# VIT_12s0057g00670 (Uncharacterized protein) in Vitis vinifera

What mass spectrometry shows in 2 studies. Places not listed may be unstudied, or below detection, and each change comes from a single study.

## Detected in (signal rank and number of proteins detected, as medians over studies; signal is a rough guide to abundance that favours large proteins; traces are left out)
- leaf (Vitis vinifera with Grapevine red blotch virus): rank 640 of 3000 (1 study)
- leaf: rank 720 of 2900 (1 study)
- leaf petiole (Vitis vinifera with Grapevine red blotch virus): rank 890 of 4000 (1 study)
- berry mesocarp: rank 740 of 1400 (1 study)
- leaf petiole: rank 1300 of 3900 (1 study)
- young leaf (Vitis vinifera with Grapevine red blotch virus): rank 1200 of 2400 (1 study)
- young leaf: rank 1400 of 2400 (1 study)

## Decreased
- berry mesocarp of Niagara Rosada grapevine | veraison vs pre-veraison | 2.2-fold (n=3)
- berry mesocarp of Niagara Rosada grapevine | post-veraison vs pre-veraison | 8.2-fold (n=3)
- berry mesocarp of Niagara Rosada grapevine | post-veraison vs veraison | 3.5-fold (n=3)